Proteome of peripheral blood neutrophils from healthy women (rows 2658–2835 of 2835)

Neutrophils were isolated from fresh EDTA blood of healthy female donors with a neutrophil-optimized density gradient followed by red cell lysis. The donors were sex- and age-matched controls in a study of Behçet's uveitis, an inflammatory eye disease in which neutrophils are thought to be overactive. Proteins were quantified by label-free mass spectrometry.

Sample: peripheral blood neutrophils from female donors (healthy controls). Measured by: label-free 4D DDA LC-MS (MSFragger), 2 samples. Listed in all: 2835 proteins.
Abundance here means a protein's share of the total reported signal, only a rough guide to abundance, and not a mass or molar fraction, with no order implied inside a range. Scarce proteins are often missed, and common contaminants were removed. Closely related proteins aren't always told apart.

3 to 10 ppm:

| Gene name | Protein |
| --- | --- |
| A0A5C2GSF4 | IG c321_light_IGKV3-15_IGKJ4 |
| A8K973 | cDNA FLJ77998, highly similar to Homo sapiens synaptotagmin-like 4 (granuphilin-a), mRNA |
| AAAS | Aladin |
| AATK | Serine/threonine-protein kinase LMTK1 |
| ABCC1 | Multidrug resistance-associated protein 1 |
| ABR | Active breakpoint cluster region-related protein |
| ACTN2 | Actinin alpha 2 |
| ADK | Adenosine kinase |
| AKT1 | RAC-alpha serine/threonine-protein kinase |
| ARID1A | AT-rich interactive domain-containing protein 1A |
| B2R7Q6 | cDNA, FLJ93558, Homo sapiens DORA reverse strand protein 1 (DREV1), mRNA |
| B2RB13 | Long-chain-fatty-acid--CoA ligase |
| B4DHM5 | Phosphoglycerate kinase |
| B4DWD0 | Calcium uniporter protein |
| B4DZ53 | cDNA FLJ59643, highly similar to Neutral alpha-glucosidase AB |
| B7Z267 | cDNA FLJ53977, highly similar to N-acetylgalactosamine-6-sulfatase |
| B7Z532 | 60 kDa heat shock protein, mitochondrial |
| B7Z5V6 | cDNA FLJ57046, highly similar to Lysosomal alpha-glucosidase |
| BCR | Breakpoint cluster region protein |
| C9orf89 | Chromosome 9 open reading frame 89, isoform CRA_b |
| CALCOCO1 | Calcium-binding and coiled-coil domain-containing protein 1 |
| CCDC91 | Coiled-coil domain-containing protein 91 |
| CD226 | CD226 antigen |
| CD38 | ADP-ribosyl cyclase/cyclic ADP-ribose hydrolase 1 |
| CDC5L | Cell division cycle 5-like protein |
| CDKN2AIP | CDKN2A-interacting protein |
| COPG2 | Coatomer subunit gamma-2 |
| CORO1B | Coronin-1B |
| CRAT | Carnitine O-acetyltransferase |
| CSF3R | Granulocyte colony-stimulating factor receptor |
| CSGALNACT2 | Chondroitin sulfate N-acetylgalactosaminyltransferase 2 |
| CSTF1 | Cleavage stimulation factor subunit 1 |
| CTNNBL1 | Beta-catenin-like protein 1 |
| DCTN5 | Dynactin subunit 5 |
| DNAJB2 | DnaJ homolog subfamily B member 2 |
| DNAJC9 | DnaJ homolog subfamily C member 9 |
| DRIP4 | Dopamine receptor interacting protein 4 |
| DTNBP1 | Dysbindin |
| DUS4L-BCAP29 | DUS4L-BCAP29 readthrough |
| DYRK1A | dual-specificity kinase |
| EIF4G3 | Eukaryotic translation initiation factor 4 gamma 3 |
| EPPK1 | Epiplakin |
| ERAP2 | Endoplasmic reticulum aminopeptidase 2 |
| FHOD1 | FH1/FH2 domain-containing protein 1 |
| FLJ13052 | FLJ13052 protein |
| FOXK1 | Forkhead box protein K1 |
| FUBP3 | Far upstream element-binding protein 3 |
| GCN1 | Stalled ribosome sensor GCN1 |
| GDE1 | Glycerophosphodiester phosphodiesterase 1 |
| GGCT | Gamma-glutamylcyclotransferase |
| GMFB | Glia maturation factor beta |
| GMPS | GMP synthase [glutamine-hydrolyzing] |
| GPX3 | Glutathione peroxidase 3 |
| GSN | Gelsolin |
| GZMA | Granzyme A |
| H2AC4 | Histone H2A type 1-B/E |
| HDGFL2 | Hepatoma-derived growth factor-related protein 2 |
| HEATR5B | HEAT repeat-containing protein 5B |
| HINT3 | Adenosine 5'-monophosphoramidase HINT3 |
| HLA-B | HLA class I histocompatibility antigen, B alpha chain |
| HNRPA3 | Heterogeneous nuclear ribonucleoprotein A3, isoform CRA_a |
| HSP90AA4P | Putative heat shock protein HSP 90-alpha A4 |
| IFIT3 | Interferon-induced protein with tetratricopeptide repeats 3 |
| IRAK3 | Interleukin-1 receptor-associated kinase 3 |
| KDM3B | Lysine-specific demethylase 3B |
| KRT8 | Keratin, type II cytoskeletal 8 |
| LRMDA | Leucine rich melanocyte differentiation associated |
| M0R2P5 | PAT complex subunit Asterix |
| MAEA | E3 ubiquitin-protein transferase MAEA |
| MAN2B2 | Epididymis-specific alpha-mannosidase |
| MAP3K5 | Mitogen-activated protein kinase kinase kinase 5 |
| MAST4 | Microtubule-associated serine/threonine-protein kinase 4 |
| MCTP2 | Multiple C2 and transmembrane domain-containing protein 2 |
| MON2 | Protein MON2 homolog |
| MTMR1 | Phosphatidylinositol-3-phosphate phosphatase MTMR1 |
| MTOR | Serine/threonine-protein kinase mTOR |
| NIPBL | Nipped-B-like protein |
| NME4 | Nucleoside diphosphate kinase, mitochondrial |
| NR2C2 | Nuclear receptor subfamily 2 group C member 2 |
| NUP188 | Nucleoporin NUP188 |
| NUP37 | Nucleoporin Nup37 |
| OSBPL2 | Oxysterol-binding protein-related protein 2 |
| OTULIN | Ubiquitin thioesterase otulin |
| OXR1 | Oxidation resistance protein 1 |
| PABPC4 | Polyadenylate-binding protein 4 |
| PAF1 | RNA polymerase II-associated factor 1 homolog |
| PARP1 | Poly [ADP-ribose] polymerase 1 |
| PARP16 | Protein mono-ADP-ribosyltransferase PARP16 |
| PBDC1 | Protein PBDC1 |
| PCNP | PEST proteolytic signal-containing nuclear protein |
| PITPNA | Phosphatidylinositol transfer protein alpha isoform |
| PLAA | Phospholipase A-2-activating protein |
| POLR2J3 | DNA-directed RNA polymerase II subunit RPB11-b2 |
| PPM1G | Protein phosphatase 1G |
| PPP1CC | Serine/threonine-protein phosphatase PP1-gamma catalytic subunit |
| PPP1R3D | Protein phosphatase 1 regulatory subunit 3D |
| PREP | Prolyl endopeptidase |
| PRPF31 | U4/U6 small nuclear ribonucleoprotein Prp31 |
| PTP4A2 | Protein tyrosine phosphatase type IVA 2 |
| RABGAP1L | RAB GTPase activating protein 1 like |
| RAPGEF6 | Rap guanine nucleotide exchange factor 6 |
| RNF40 | E3 ubiquitin-protein ligase BRE1B |
| RPA3 | Replication protein A 14 kDa subunit |
| RPL31 | Large ribosomal subunit protein eL31 |
| RPS10 | Small ribosomal subunit protein eS10 |
| RRAS | Ras-related protein R-Ras |
| RRBP1 | p180/ribosome receptor |
| RWDD1 | RWD domain-containing protein 1 |
| SARS1 | Serine--tRNA ligase, cytoplasmic |
| SCAMP3 | Secretory carrier-associated membrane protein 3 |
| SCRN1 | Secernin-1 |
| SERPINE1 | Plasminogen activator inhibitor 1 |
| SF1 | Splicing factor 1 |
| SIGLEC14 | Sialic acid-binding Ig-like lectin 14 |
| SKIC2 | Superkiller complex protein 2 |
| SLC12A9 | Solute carrier family 12 member 9 |
| SLC25A12 | Electrogenic aspartate/glutamate antiporter SLC25A12, mitochondrial |
| SLC27A4 | Long-chain fatty acid transport protein 4 |
| SOS2 | Son of sevenless homolog 2 |
| SOWAHD | Ankyrin repeat domain-containing protein SOWAHD |
| SRP68 | Signal recognition particle subunit SRP68 |
| SRRM1 | Serine/arginine repetitive matrix protein 1 |
| STAG1 | Cohesin subunit SA-1 |
| STX8 | Syntaxin-8 |
| SYMPK | Symplekin |
| TANK | TRAF family member-associated NF-kappa-B activator |
| TBC1D5 | TBC1 domain family member 5 |
| TCERG1 | Transcription elongation regulator 1 |
| TGFBRAP1 | Transforming growth factor-beta receptor-associated protein 1 |
| THYN1 | Thymocyte nuclear protein 1 |
| TNPO2 | Transportin 2 (Importin 3, karyopherin beta 2b), isoform CRA_b |
| TRAF6 | TNF receptor-associated factor 6 |
| TRAPPC10 | Trafficking protein particle complex subunit 10 |
| TUBB4A | Tubulin beta 4A class IVa |
| UBE2V2 | Ubiquitin-conjugating enzyme E2 variant 2 |
| UBQLN2 | Ubiquilin-2 |
| USE1 | Vesicle transport protein USE1 |
| VPS4A | Vacuolar protein sorting-associated protein 4A |
| VPS8 | Vacuolar protein sorting-associated protein 8 homolog |
| WDR33 | pre-mRNA 3' end processing protein WDR33 |
| XRN1 | 5'-3' exoribonuclease 1 |
| YPEL5 | Protein yippee-like 5 |
| ZC3H11A | Zinc finger CCCH domain-containing protein 11A |
| ZC3HAV1 | Zinc finger CCCH-type containing, antiviral 1 |
| ZNF22 | Zinc finger protein 22 |
| ZNF638 | Zinc finger protein 638 |

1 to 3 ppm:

| Gene | Name |
| --- | --- |
| ALDH1B1 | Aldehyde dehydrogenase X, mitochondrial |
| ALG1 | Chitobiosyldiphosphodolichol beta-mannosyltransferase |
| AMACR | Alpha-methylacyl-CoA racemase |
| ARRDC1 | Arrestin domain-containing protein 1 |
| ASS1 | Argininosuccinate synthase |
| ATP2B1 | Plasma membrane calcium-transporting ATPase 1 |
| B4DW52 | cDNA FLJ55253, highly similar to Actin, cytoplasmic 1 |
| CPSF3 | Cleavage and polyadenylation specificity factor subunit 3 |
| CSTF2T | Cleavage stimulation factor subunit 2 tau variant |
| CTTN | Src substrate cortactin |
| DHRS7B | Dehydrogenase/reductase SDR family member 7B |
| EIF3G | Eukaryotic translation initiation factor 3 subunit G |
| ERLEC1 | Endoplasmic reticulum lectin 1 |
| GOLGA3 | Golgin subfamily A member 3 |
| HBZ | Hemoglobin subunit zeta |
| IL18R1 | Interleukin-18 receptor 1 |
| KIF13B | Kinesin-like protein KIF13B |
| LGALS7 | Galectin-7 |
| MIOS | GATOR2 complex protein MIOS |
| MTREX | Exosome RNA helicase MTR4 |
| NAGLU | Alpha-N-acetylglucosaminidase |
| NEDD4 | E3 ubiquitin-protein ligase NEDD4 |
| OAT | Ornithine aminotransferase, mitochondrial |
| PDCD4 | Programmed cell death protein 4 |
| RABGAP1 | Rab GTPase-activating protein 1 |
| RDH14 | Retinol dehydrogenase 14 |
| RIN3 | Ras and Rab interactor 3 |
| RTF1 | RNA polymerase-associated protein RTF1 homolog |
| THOC2 | THO complex subunit 2 |
| TRA2A | Transformer-2 protein homolog alpha |
| TUBA8 | Tubulin alpha chain |
| ZNF512 | Zinc finger protein 512 |